Ixodes ricinus A0A0K8R996 (Putative heat shock-related protein)

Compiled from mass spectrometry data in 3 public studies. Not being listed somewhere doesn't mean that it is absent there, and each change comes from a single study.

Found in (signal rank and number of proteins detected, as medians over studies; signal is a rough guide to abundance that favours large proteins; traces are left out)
- midgut | no. 23 of 930 (2 studies, 4 to 42)

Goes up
- fully fed vs unfed, in midgut of Ixodes ricinus nymphs: 2.2-fold (n=3)

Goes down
- 4 days after detachment vs unfed, in midgut of adult female Ixodes ricinus ticks: 2.2-fold (n=3)
- 6 days after detachment vs unfed, in midgut of adult female Ixodes ricinus ticks: 1.8-fold (n=3)